Phosphoinositide molecular species in mouse spleen

Spleens from perfused 8-week-old male C57BL/6J mice were frozen, ground, and extracted with acidified chloroform–methanol. The phosphate groups of phosphatidylinositol (PI) and its phosphorylated derivatives (PIPs) were methylated. Supercritical fluid chromatography coupled to tandem mass spectrometry resolved the regioisomers by phosphate position. Each species is named by its summed acyl chain carbons and double bonds.

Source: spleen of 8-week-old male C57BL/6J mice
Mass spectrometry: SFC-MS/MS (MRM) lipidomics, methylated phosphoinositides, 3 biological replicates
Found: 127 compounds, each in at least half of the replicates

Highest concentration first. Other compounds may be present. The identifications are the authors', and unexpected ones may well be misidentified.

name	detected_in
PI 38:4	3/3
PI 38:3	3/3
PI 38:5	3/3
PI 32:0	3/3
PI 40:6	3/3
PI 38:6	3/3
PI 36:4	2/3
PIP 38:4	3/3
PI 40:5	3/3
PIP2(4,5) 38:4	3/3
PI 32:1	3/3
PI 40:4	3/3
PI 36:2	3/3
PI 34:0	3/3
PI 34:1	3/3
PI 38:2	2/3
PI 40:3	3/3
PI 36:1	3/3
PI 32:2	2/3
PI 36:5	2/3
PIP 38:3	3/3
PI 36:6	3/3
PIP2(4,5) 38:3	3/3
PIP 36:4	3/3
PIP 38:5	3/3
PIP2(4,5) 36:4	3/3
PIP2(3,5) 38:4	3/3
PIP 36:2	3/3
PIP2(4,5) 38:5	3/3
PIP 40:6	3/3
PI 36:0	3/3
PIP 36:3	3/3
PIP 34:2	3/3
PIP 40:5	3/3
PIP2(4,5) 36:2	3/3
PIP 38:6	3/3
PIP 36:1	3/3
PIP 34:1	3/3
PIP2(3,4) 38:4	3/3
PIP2(4,5) 36:3	3/3
PIP2(4,5) 40:6	3/3
PIP2(4,5) 40:5	3/3
PIP 40:4	3/3
PIP 34:0	3/3
PIP2(4,5) 34:2	3/3
PIP 38:2	3/3
PIP 32:0	3/3
PIP 40:7	3/3
PIP 36:0	3/3
PIP 36:5	3/3
PIP2(4,5) 38:6	3/3
PIP2(4,5) 34:1	3/3
PIP2(4,5) 40:4	3/3
PIP2(4,5) 32:0	3/3
PIP 36:6	3/3
PIP 40:3	3/3
PIP 32:1	3/3
PIP2(4,5) 38:2	3/3
PIP 32:2	3/3
PIP2(4,5) 34:0	3/3
PIP2(3,5) 38:3	3/3
PIP2(3,5) 36:4	3/3
PIP2(3,4) 38:5	3/3
PIP2(4,5) 40:7	3/3
PIP2(4,5) 36:5	3/3
PIP2(3,4) 38:3	3/3
PIP2(3,4) 36:4	3/3
PIP2(3,5) 36:2	3/3
PIP2(3,5) 36:3	3/3
PIP3 38:4	3/3
PIP2(3,5) 40:6	3/3
PIP2(4,5) 36:0	3/3
PIP2 36:2	3/3
PIP2(3,5) 40:5	3/3
PIP2(4,5) 32:1	3/3
PIP2(3,5) 38:5	3/3
PIP2 34:2	3/3
PIP2(4,5) 40:3	3/3
PIP2(3,5) 34:2	3/3
PIP2(3,5) 34:1	3/3
PIP2(3,4) 36:3	3/3
PIP2(4,5) 32:2	3/3
PIP2(3,4) 40:4	3/3
PIP2 34:1	3/3
PIP2(3,5) 40:4	3/3
PIP2(3,4) 40:6	3/3
PIP2(3,5) 32:0	3/3
PIP2 32:0	3/3
PIP2(3,4) 38:6	3/3
PIP2(3,5) 38:6	3/3
PIP3 36:4	3/3
PIP2(3,4) 40:5	3/3
PIP2(3,5) 38:2	3/3
PIP3 34:2	3/3
PIP2(4,5) 36:6	3/3
PIP3 40:6	3/3
PIP2(3,5) 36:5	3/3
PIP3 36:2	3/3
PIP3 38:6	3/3
PIP3 34:1	3/3
PIP2(3,4) 38:2	3/3
PIP3 36:3	3/3
PIP3 38:3	3/3
PIP2(3,5) 40:7	3/3
PIP2(3,4) 36:6	3/3
PIP2(3,4) 36:5	3/3
PIP2(3,4) 40:7	3/3
PIP2 32:1	3/3
PIP2(3,4) 40:3	3/3
PIP3 40:7	3/3
PIP3 38:5	2/3
PIP3 32:2	3/3
PIP3 36:6	3/3
PIP3 32:0	3/3
PIP2(3,5) 32:1	3/3
PIP3 34:0	3/3
PIP3 38:2	2/3
PIP2(3,5) 40:3	3/3
PIP3 36:1	3/3
PIP3 36:0	3/3
PIP3 36:5	2/3
PIP3 40:5	3/3
PIP2 32:2	3/3
PIP3 40:4	3/3
PIP2(3,5) 36:6	2/3
PIP3 32:1	2/3
PIP2(3,5) 32:2	3/3

PI 38:4 is by far the largest species, followed by PI 38:3, PI 38:5 and the fully saturated PI 32:0. Among phosphorylated forms, the 38:4 species of PIP and PI(4,5)P2 lead.